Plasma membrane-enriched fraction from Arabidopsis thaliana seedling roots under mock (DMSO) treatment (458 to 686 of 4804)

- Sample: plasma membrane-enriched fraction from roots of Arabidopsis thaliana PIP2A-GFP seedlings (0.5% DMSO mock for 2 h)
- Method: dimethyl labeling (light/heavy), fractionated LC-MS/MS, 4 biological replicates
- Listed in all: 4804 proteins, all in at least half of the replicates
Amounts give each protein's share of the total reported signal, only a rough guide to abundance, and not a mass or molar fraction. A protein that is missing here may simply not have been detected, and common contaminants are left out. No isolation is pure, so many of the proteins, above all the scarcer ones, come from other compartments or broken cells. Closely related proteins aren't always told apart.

MIK2 (MDIS1-interacting receptor like kinase 2): 0.038%, annotated in: cell membrane; PEX11E (Peroxisomal membrane protein 11E): 0.038%, annotated in: peroxisome; RPL36B (Large ribosomal subunit protein eL36y): 0.038%; ACT7 (Actin-7): 0.038%, annotated in: cytoplasm and cytoskeleton; RPS29A (Small ribosomal subunit protein uS14z/uS14y/uS14x): 0.038%; COPT2 (Copper transporter 2): 0.037%, annotated in: membrane; At3g06035 (Uncharacterized GPI-anchored protein At3g06035): 0.037%, annotated in: cell membrane; WAT1 (Protein WALLS ARE THIN 1): 0.037%, annotated in: vacuole; CYP83B1 (Cytochrome P450 83B1): 0.037%, annotated in: membrane; At5g19240 (Uncharacterized GPI-anchored protein At5g19240): 0.037%, annotated in: cell membrane; At4g00585 (unknown protein): 0.037%; ENODL2 (Early nodulin-like protein 2): 0.036%, annotated in: cell membrane; PER27 (Peroxidase 27): 0.036%, annotated in: secreted; VAMP722/VAMP721 (Vesicle-associated membrane protein 722): 0.036%, annotated in: cell membrane and early endosome membrane; HPCA1 (Leucine-rich repeat receptor protein kinase HPCA1): 0.036%, annotated in: cell membrane; RPL7AA (Large ribosomal subunit protein eL8z): 0.036%; AT5G55610 (unknown protein): 0.036%; At2g43610 (Endochitinase At2g43610): 0.036%; CICDH (Cytosolic isocitrate dehydrogenase [NADP]): 0.036%, annotated in: cytoplasm and cytosol; TIP2-2 (Probable aquaporin TIP2-2): 0.036%, annotated in: vacuole; IRT1 (Fe(2+) transport protein 1): 0.036%, annotated in: cell membrane and early endosome; RPS6A (Small ribosomal subunit protein eS6z): 0.036%; AT4G22010.1 (SKU5 similar 4): 0.036%; ABCB15 (ABC transporter B family member 15): 0.036%, annotated in: membrane; petA (Cytochrome f): 0.035%, annotated in: plastid and chloroplast; AT1G55160 (unknown protein): 0.035%.
TRX3 (Thioredoxin H3): 0.035%, annotated in: cytoplasm; PRP19B (Pre-mRNA-processing factor 19 homolog 2): 0.035%, annotated in: nucleus; At1g49140 (NADH dehydrogenase [ubiquinone] 1 beta subcomplex subunit 10-A): 0.035%, annotated in: mitochondrion; TOC34 (Translocase of chloroplast 34, chloroplastic): 0.035%, annotated in: plastid and chloroplast; RPL32B (Large ribosomal subunit protein eL32y): 0.035%; VSR3 (Vacuolar-sorting receptor 3): 0.034%, annotated in: membrane and Golgi; KOR (Endoglucanase 25): 0.034%, annotated in: cell membrane; MDAR4 (Monodehydroascorbate reductase 4, peroxisomal): 0.034%, annotated in: peroxisome; At5g64030 (Probable methyltransferase PMT26): 0.034%, annotated in: Golgi; AKT1 (Potassium channel AKT1): 0.034%, annotated in: cell membrane; EXL2 (Protein EXORDIUM-like 2): 0.034%, annotated in: secreted and extracellular space; NTF2 (Nuclear transport factor 2): 0.034%, annotated in: cytoplasm and nucleus; RPS24B (Small ribosomal subunit protein eS24y): 0.034%; RPS3B (Small ribosomal subunit protein uS3y): 0.034%; SKS1 (Monocopper oxidase-like protein SKS1): 0.034%, annotated in: cell membrane; At1g33170 (Probable methyltransferase PMT18): 0.034%, annotated in: endoplasmic reticulum; RPL28A (Large ribosomal subunit protein eL28z): 0.034%, annotated in: cytoplasm and nucleus; RPL10AA (Large ribosomal subunit protein uL1z): 0.034%; MSSP2 (Monosaccharide-sensing protein 2): 0.034%, annotated in: vacuole; DOX1 (Alpha-dioxygenase 1): 0.034%, annotated in: lipid droplet; At4g17280 (Cytochrome b561 and DOMON domain-containing protein At4g17280): 0.034%, annotated in: membrane; At4g29480 (Mitochondrial ATP synthase subunit G protein): 0.033%; At3g14220 (GDSL esterase/lipase At3g14220): 0.033%, annotated in: secreted; SRPP (Protein SEED AND ROOT HAIR PROTECTIVE PROTEIN): 0.033%, annotated in: secreted and cell wall; CYSTM9 (Protein CYSTEINE-RICH TRANSMEMBRANE MODULE 9): 0.033%, annotated in: cell membrane and nucleus; RPS30A (Small ribosomal subunit protein eS30z/eS30y/eS30x): 0.033%.
TMN2 (Transmembrane 9 superfamily member 2): 0.033%, annotated in: endosome membrane and Golgi; CDC48A (Cell division control protein 48 homolog A): 0.033%, annotated in: nucleus and cytoplasm; RPP0B (Large ribosomal subunit protein uL10y): 0.033%; TOM2AH1 (Tetraspanin-20): 0.033%, annotated in: membrane and vacuole; At1g04040 (HAD superfamily, subfamily IIIB acid phosphatase): 0.033%; At2g34585 (unknown protein): 0.033%; SCAMP4 (Secretory carrier-associated membrane protein 4): 0.032%, annotated in: cell membrane and cytoplasmic vesicle; PHT1-4 (Inorganic phosphate transporter 1-4): 0.032%, annotated in: cell membrane; GSTU19 (Glutathione S-transferase U19): 0.032%, annotated in: cytoplasm and cytosol; petC (Cytochrome b6-f complex iron-sulfur subunit, chloroplastic): 0.032%, annotated in: plastid and chloroplast; At1g19110 (inter-alpha-trypsin inhibitor heavy chain-related): 0.032%; ABCA7 (ABC transporter A family member 7): 0.032%, annotated in: membrane; SHM4 (Serine hydroxymethyltransferase 4): 0.032%, annotated in: cytoplasm; AT4G33625 (FUNCTIONS IN: molecular_function unknown): 0.032%; ABCC8 (ABC transporter C family member 8): 0.032%, annotated in: membrane; SYP22 (Syntaxin-22): 0.032%, annotated in: prevacuolar compartment membrane and vacuole; HIPP25 (Heavy metal-associated isoprenylated plant protein 25): 0.032%, annotated in: membrane; BIR2 (Inactive LRR receptor-like serine/threonine-protein kinase BIR2): 0.032%, annotated in: cell membrane; ND5 (NADH-ubiquinone oxidoreductase chain 5): 0.032%, annotated in: mitochondrion; BSK1 (Serine/threonine-protein kinase BSK1): 0.032%, annotated in: cell membrane; SRF6 (Protein STRUBBELIG-RECEPTOR FAMILY 6): 0.031%, annotated in: membrane; AT5G37780.1 (calmodulin 1): 0.031%; At5g40450 (unknown protein): 0.031%; AT1G20220.1 (Alba DNA/RNA-binding protein): 0.031%; AT5G14030.4 (translocon-associated protein beta (TRAPB) family protein): 0.031%; psaC (Photosystem I iron-sulfur center): 0.031%, annotated in: plastid and chloroplast.
AIR12 (Auxin-induced in root cultures protein 12): 0.031%, annotated in: cell membrane; At1g51830 (Leucine-rich repeat protein kinase family protein): 0.031%; RPL39A (Large ribosomal subunit protein eL39z/eL39x): 0.031%; CYP18-4 (Peptidyl-prolyl cis-trans isomerase CYP18-4): 0.031%, annotated in: cytoplasm; At1g53430 (Probable LRR receptor-like serine/threonine-protein kinase At1g53430): 0.031%, annotated in: membrane; MVP1 (Inactive GDSL esterase/lipase-like protein 25): 0.031%, annotated in: vacuole and endoplasmic reticulum; AT1G65820 (microsomal glutathione s-transferase, putative): 0.031%; At3g11800 (unknown protein): 0.031%; DRP2A (Dynamin-2A): 0.031%, annotated in: cytoplasm and cytosol; At2g22795 (unknown protein): 0.031%; PSAF (Photosystem I reaction center subunit III, chloroplastic): 0.031%, annotated in: plastid and chloroplast; RH7 (DEAD-box ATP-dependent RNA helicase 7): 0.03%, annotated in: nucleus; MTP1 (Metal tolerance protein 1): 0.03%, annotated in: vacuole; RPL13D (Large ribosomal subunit protein eL13x): 0.03%; PER73 (Peroxidase 73): 0.03%, annotated in: secreted; ABCB6 (ABC transporter B family member 6): 0.03%, annotated in: membrane; AHA7 (ATPase 7, plasma membrane-type): 0.03%, annotated in: membrane; DGR1 (Protein DUF642 L-GALACTONO-1,4-LACTONE-RESPONSIVE GENE 1): 0.03%, annotated in: secreted and cell wall; RPS15AA (Small ribosomal subunit protein uS8z/uS8w): 0.03%, annotated in: cytoplasm; At3g06530 (Uncharacterized protein At3g06530): 0.03%, annotated in: nucleus and nucleolus; RPS11A (Small ribosomal subunit protein uS17z): 0.03%, annotated in: cytoplasm; PER16 (Peroxidase 16): 0.03%, annotated in: secreted; PRA1F3 (PRA1 family protein F3): 0.03%, annotated in: endoplasmic reticulum and membrane; AT5G54100.1 (SPFH/Band 7/PHB domain-containing membrane-associated protein family): 0.03%; CESA1 (Cellulose synthase A catalytic subunit 1 [UDP-forming]): 0.03%, annotated in: cell membrane; AT3G56430.1 (unknown protein): 0.03%.
MSR2 (Protein MANNAN SYNTHESIS-RELATED 2): 0.03%, annotated in: Golgi; At4g20150 (unknown protein): 0.03%; At5g58800 (Probable NAD(P)H dehydrogenase (quinone) FQR1-like 3): 0.03%; GPA1 (Guanine nucleotide-binding protein alpha-1 subunit): 0.03%, annotated in: cell membrane; PAB2 (Polyadenylate-binding protein 2): 0.03%, annotated in: cytoplasm and nucleus; HXK2 (Hexokinase-2): 0.03%, annotated in: mitochondrion; At3g07570 (Cytochrome b561 and DOMON domain-containing protein At3g07570): 0.03%, annotated in: membrane; PTI11 (PTI1-like tyrosine-protein kinase 1): 0.03%, annotated in: cell membrane; PCR8 (Protein PLANT CADMIUM RESISTANCE 8): 0.029%, annotated in: cell membrane; AVPL1 (Pyrophosphate-energized membrane proton pump 2): 0.029%, annotated in: Golgi; COPT5 (Copper transporter 5): 0.029%, annotated in: membrane; ADK2 (Adenylate kinase 3): 0.029%, annotated in: cytoplasm; RPSaA (Small ribosomal subunit protein uS2z): 0.029%, annotated in: cytoplasm; TUBB9 (Tubulin beta-9 chain): 0.029%, annotated in: cytoplasm and cytoskeleton; OEP24B (Outer envelope pore protein 24B, chloroplastic): 0.029%, annotated in: plastid and etioplast membrane; RPL12A (Large ribosomal subunit protein uL11z): 0.029%; MTX1 (Mitochondrial outer membrane import complex protein METAXIN): 0.029%, annotated in: mitochondrion; At4g20830 (Berberine bridge enzyme-like 19): 0.029%, annotated in: secreted and cell wall; QCR9 (Cytochrome b-c1 complex subunit 9, mitochondrial): 0.029%, annotated in: mitochondrion; rbcL (Ribulose bisphosphate carboxylase large chain): 0.029%, annotated in: plastid and chloroplast; PEX14 (Peroxisomal membrane protein PEX14): 0.029%, annotated in: peroxisome; FTSH5 (ATP-dependent zinc metalloprotease FTSH 5, chloroplastic): 0.029%, annotated in: plastid and chloroplast; HIR1 (Hypersensitive-induced response protein 1): 0.029%, annotated in: cell membrane; ALY3 (THO complex subunit 4C): 0.029%, annotated in: nucleus and nucleoplasm; GRF6 (14-3-3-like protein G-BOX factor 14 lambda): 0.029%, annotated in: nucleus and cell membrane; BCA4 (Beta carbonic anhydrase 4): 0.029%, annotated in: cell membrane.
RRP5 (rRNA biogenesis protein RRP5): 0.029%, annotated in: nucleus and nucleolus; SPPA (Serine protease SPPA, chloroplastic): 0.029%, annotated in: plastid and chloroplast; PIP2-3 (Aquaporin PIP2-3): 0.028%, annotated in: cell membrane; FRO4 (Ferric reduction oxidase 4): 0.028%, annotated in: membrane; At3g51350 (Eukaryotic aspartyl protease family protein): 0.028%; AT2G04170 (TRAF-like family protein): 0.028%; AT5G42090.1 (Lung seven transmembrane receptor family protein): 0.028%; RABG3B (Ras-related protein RABG3b): 0.028%, annotated in: cell membrane; AHA4 (ATPase 4, plasma membrane-type): 0.028%, annotated in: cell membrane; At2g03510 (SPFH/Band 7/PHB domain-containing membrane-associated protein family): 0.028%; TSN1 (Ribonuclease TUDOR 1): 0.028%, annotated in: cytoplasm and cytoplasmic granule; SCAMP3 (Secretory carrier-associated membrane protein 3): 0.028%, annotated in: cell membrane and cytoplasmic vesicle; MSR1 (Protein MANNAN SYNTHESIS-RELATED 1): 0.028%, annotated in: Golgi; AT3G08030 (Protein of unknown function, DUF642): 0.028%; BAM1 (Leucine-rich repeat receptor-like serine/threonine-protein kinase BAM1): 0.028%, annotated in: cell membrane; ALA1 (Phospholipid-transporting ATPase 1): 0.028%, annotated in: endoplasmic reticulum and cell membrane; SERGT1 (Peptidyl serine alpha-galactosyltransferase): 0.028%, annotated in: endoplasmic reticulum; RGP2 (UDP-arabinopyranose mutase 2): 0.028%, annotated in: cytoplasm and cytosol; RPL8C (Large ribosomal subunit protein uL2x): 0.027%; TET8 (Tetraspanin-8): 0.027%, annotated in: membrane; ABCB1 (ABC transporter B family member 1): 0.027%, annotated in: cell membrane; At5g07910 (Leucine-rich repeat (LRR) family protein): 0.027%; At1g17620 (Late embryogenesis abundant (LEA) hydroxyproline-rich glycoprotein family): 0.027%; ATJ13 (Chaperone protein dnaJ 13): 0.027%, annotated in: membrane; PER7 (Peroxidase 7): 0.027%, annotated in: secreted; GB210 (Nuclear pore complex protein GP210): 0.027%, annotated in: nucleus and nuclear pore complex.
BSK8 (Serine/threonine-protein kinase BSK8): 0.027%, annotated in: cell membrane; At3g13560 (Glucan endo-1,3-beta-glucosidase 4): 0.027%, annotated in: cell membrane; CASP (Protein CASP): 0.026%, annotated in: Golgi; AT1G45201.1 (triacylglycerol lipase-like 1): 0.026%; At2g21160 (Translocon-associated protein subunit alpha): 0.026%, annotated in: endoplasmic reticulum; At5g58090 (Glucan endo-1,3-beta-glucosidase 6): 0.026%, annotated in: cell membrane; SYP121 (Syntaxin-121): 0.026%, annotated in: cell membrane and Golgi; ABCB27 (ABC transporter B family member 27): 0.026%, annotated in: vacuole; CB5-A (Cytochrome b5 isoform A): 0.026%, annotated in: plastid and chloroplast; LACS9 (Long chain acyl-CoA synthetase 9, chloroplastic): 0.026%, annotated in: plastid and chloroplast; RPP2B (Large ribosomal subunit protein P2y): 0.026%; SAR1B (Small COPII coat GTPase SAR1B): 0.026%, annotated in: endoplasmic reticulum and Golgi; ALA10 (Phospholipid-transporting ATPase 10): 0.026%, annotated in: cell membrane; CALS12 (Callose synthase 12): 0.026%, annotated in: cell membrane; CPN60 (Chaperonin CPN60, mitochondrial): 0.026%, annotated in: mitochondrion; OST1B (Dolichyl-diphosphooligosaccharide--protein glycosyltransferase subunit 1B): 0.025%, annotated in: endoplasmic reticulum; AT1G10590 (Nucleic acid-binding, OB-fold-like protein): 0.025%; CLPC2 (Chaperone protein ClpC2, chloroplastic): 0.025%, annotated in: plastid and chloroplast; GPT1/GPT2 (Glucose-6-phosphate/phosphate translocator 1, chloroplastic): 0.025%, annotated in: plastid and chloroplast; At5g12940 (Leucine-rich repeat (LRR) family protein): 0.025%; AT3G63260 (Protein kinase superfamily protein): 0.025%; At1g19450 (Sugar transporter ERD6-like 4): 0.025%, annotated in: membrane; RABA2A (Ras-related protein RABA2a): 0.024%, annotated in: endosome membrane and Golgi; RCA (Ribulose bisphosphate carboxylase/oxygenase activase, chloroplastic): 0.024%, annotated in: plastid and chloroplast; AMT1-1 (Ammonium transporter 1 member 1): 0.024%, annotated in: cell membrane; TOP1B (DNA topoisomerase 1 beta): 0.024%, annotated in: nucleus.
At5g44550 (CASP-like protein 1B1): 0.024%, annotated in: cell membrane; FAX3 (Protein FATTY ACID EXPORT 3, chloroplastic): 0.024%, annotated in: plastid and chloroplast; XEG113 (Arabinosyltransferase XEG113): 0.024%, annotated in: Golgi; NSP1 (Thiohydroximate-O-sulfate sulfur/sulfate-lyase (nitrile-forming) NSP1): 0.024%; At1g22280 (Probable protein phosphatase 2C 9): 0.024%, annotated in: nucleus; CRK29 (Cysteine-rich receptor-like protein kinase 29): 0.024%, annotated in: membrane; AT1G53760 (unknown protein): 0.024%; LPD2 (Dihydrolipoyl dehydrogenase 2, chloroplastic): 0.024%, annotated in: plastid and chloroplast; EMB3003 (Dihydrolipoyllysine-residue acetyltransferase component 5 of pyruvate dehydrogenase complex, chloroplastic): 0.024%, annotated in: plastid and chloroplast; SSL9 (Protein STRICTOSIDINE SYNTHASE-LIKE 9): 0.024%, annotated in: vacuole; AT1G56145 (Leucine-rich repeat transmembrane protein kinase): 0.024%; STT3A (Dolichyl-diphosphooligosaccharide--protein glycosyltransferase subunit STT3A): 0.024%, annotated in: endoplasmic reticulum; AT2G37050 (Leucine-rich repeat protein kinase family protein): 0.024%; RPS19C (Small ribosomal subunit protein eS19x): 0.024%; At1g05150 (Uncharacterized TPR repeat-containing protein At1g05150): 0.024%; CTIMC (Triosephosphate isomerase, cytosolic): 0.024%, annotated in: cytoplasm and mitochondrion; ABCC5 (ABC transporter C family member 5): 0.024%, annotated in: membrane; TMK3 (Receptor-like kinase TMK3): 0.024%, annotated in: membrane; HSP70-9 (Heat shock 70 kDa protein 9, mitochondrial): 0.024%, annotated in: mitochondrion and cytoplasm; RPL31C/RPL31B/RPL31A (Large ribosomal subunit protein eL31x): 0.024%; PIRL4 (Plant intracellular Ras-group-related LRR protein 4): 0.024%; MSBP1 (Membrane steroid-binding protein 1): 0.024%, annotated in: cell membrane and endosome membrane; VAMP714 (Vesicle-associated membrane protein 714): 0.024%, annotated in: Golgi; At1g76810 (eukaryotic translation initiation factor 2 (eIF-2) family protein): 0.024%; At5g44380 (Berberine bridge enzyme-like 24): 0.023%, annotated in: secreted and cell wall; UGP2 (UTP--glucose-1-phosphate uridylyltransferase 2): 0.023%, annotated in: cytoplasm.
STP1 (Sugar transport protein 1): 0.023%, annotated in: cell membrane; IPUT1 (Inositol phosphorylceramide glucuronosyltransferase 1): 0.023%, annotated in: Golgi; At2g34300 (Probable methyltransferase PMT25): 0.023%, annotated in: Golgi; RABA2C (Ras-related protein RABA2c): 0.023%, annotated in: endosome membrane and Golgi; At3g04010 (O-Glycosyl hydrolases family 17 protein): 0.023%; EMB2731 (ER membrane protein complex subunit 8/9 homolog): 0.023%; AVT1C (Amino acid transporter AVT1C): 0.023%, annotated in: membrane; VSR7 (Vacuolar-sorting receptor 7): 0.023%, annotated in: Golgi; TEB (Protein TEEBE): 0.023%, annotated in: secreted and cell wall; At2g34160 (Uncharacterized protein At2g34160): 0.023%; At3g27390 (Uncharacterized membrane protein At3g27390): 0.023%, annotated in: membrane; At1g48930 (Endoglucanase 5): 0.023%, annotated in: secreted; APA1 (Aspartic proteinase A1): 0.023%, annotated in: vacuole; CYP98A3 (Cytochrome P450 98A3): 0.023%, annotated in: membrane; RPL19B (Large ribosomal subunit protein eL19z): 0.023%; BAK1 (BRASSINOSTEROID INSENSITIVE 1-associated receptor kinase 1): 0.023%, annotated in: cell membrane and endosome membrane; At4g25900 (Galactose mutarotase-like superfamily protein): 0.023%; At1g57720 (Probable elongation factor 1-gamma 2): 0.023%; GSNAP (Gamma-soluble NSF attachment protein): 0.022%, annotated in: membrane; RER4 (Protein RETICULATA-RELATED 4, chloroplastic): 0.022%, annotated in: plastid and chloroplast; AATP1 (ADP,ATP carrier protein 1, chloroplastic): 0.022%, annotated in: plastid and chloroplast.